== CL 16:0_18:1_18:2_20:3 ==

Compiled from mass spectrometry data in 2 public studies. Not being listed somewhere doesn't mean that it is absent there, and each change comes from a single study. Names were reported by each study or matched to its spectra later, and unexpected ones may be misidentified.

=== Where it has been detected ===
U2OS cells (Homo sapiens); 1 study
kidney (Mus musculus); 1 study
liver (Mus musculus); 1 study